Homo sapiens ENOX2 Ecto-NOX disulfide-thiol exchanger 2

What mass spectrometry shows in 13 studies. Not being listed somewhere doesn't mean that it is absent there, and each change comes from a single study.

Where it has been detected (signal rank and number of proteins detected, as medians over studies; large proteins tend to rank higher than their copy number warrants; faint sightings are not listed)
- Merkel cell carcinoma xenograft tumor (Homo sapiens with Mus musculus) [no. 2800 of 11000 (1 study)]
- 22Rv1 cells [no. 3300 of 7300 (1 study)]

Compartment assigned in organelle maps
- nucleus (UniProt gives cell membrane and secreted) [Flp-In 293 cells]

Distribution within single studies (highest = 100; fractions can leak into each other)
- HPB-ALL cells 100, A3 cells 61, Kasumi-10 cells 57, LC4-1 cells 57, down to COG-LL-394h cells 13

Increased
- human HCT116 cells with auxin-inducible degron-tagged UPF1; auxin-induced UPF1 depletion (18 h) vs DMSO: 1.5× (n=5)
- human LNCaP cells; compound T (48 h) vs DMSO: 1.7× (n=3)
- human MCF7 breast cancer cells; tamoxifen-resistant (TAMR) cells with 4-hydroxytamoxifen vs parental cells in normal medium: 1.8× (n=3)

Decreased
- primary B cells isolated from human peripheral blood and cultured; EBV infection (4 days) vs uninfected: 1.9× (n=3)
- primary B cells isolated from human peripheral blood and cultured; EBV infection (7 days) vs uninfected: 2× (n=3)
- human HCC827 lung adenocarcinoma cells; gefitinib-resistant HCC827/GR vs parental HCC827: quantified only in HCC827 parental (n=3)
- human K562 leukemia cells; CDS2 knockout vs control sgRNA: 1.5× (n=4)
- human WaGa Merkel cell carcinoma cells; TA shRNA knockdown vs no knockdown, both with doxycycline for 9 days: 1.5× (n=3)

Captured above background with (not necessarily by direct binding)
- anti-GFP pull-downs from human HEK293T cells transfected with GFP constructs; BBS6-GFP pull-down vs GFP alone: quantified only in BBS6 bait (n=4)

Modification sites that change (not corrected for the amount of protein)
- S240 phosphorylation (Q16206): human SW-480 colorectal adenocarcinoma cells; LB-100 (4 µM, 12 h) vs untreated: 1.6× higher (n=4)